Title: Ttc27 Tetratricopeptide repeat protein 27 in Rattus norvegicus

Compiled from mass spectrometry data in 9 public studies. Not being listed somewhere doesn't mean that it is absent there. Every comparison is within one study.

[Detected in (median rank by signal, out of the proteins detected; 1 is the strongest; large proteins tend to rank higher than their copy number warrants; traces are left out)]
  heart primordium	rank 2700 of 7200 (1 study)
  RCS cells	rank 2100 of 3400 (1 study)
  cultured neuronal cells	rank 3000 of 6300 (1 study)
  primitive heart tube	rank 3300 of 7100 (1 study)
  PC12 cells	rank 2500 of 3700 (2 studies, 2300 to 2700)
  INS-1 cells	rank 3500 of 5000 (1 study)
  testis	rank 3700 of 5600 (1 study)
  hippocampus	rank 4500 of 7300 (2 studies, 2700 to 6200)